**Iron-sulfur cluster assembly scaffold protein IscU (iscU) in Bordetella pertussis [Q7VXH0]**

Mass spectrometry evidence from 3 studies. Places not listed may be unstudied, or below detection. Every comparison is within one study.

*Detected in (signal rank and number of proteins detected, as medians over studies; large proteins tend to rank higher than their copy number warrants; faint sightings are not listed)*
cultured cells	#810 of 1400 (3 studies, 510 to 1000)

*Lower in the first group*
Bordetella pertussis Tohama I cultured in Steiner-Scholte medium | hfq deletion vs wild type, both in iron-depleted medium | quantified only in WT iron-depleted (n=4)
Bordetella pertussis Tohama I cultured in Steiner-Scholte medium | iron-depleted vs iron-replete medium, hfq mutant | quantified only in hfq mutant iron-replete (n=4)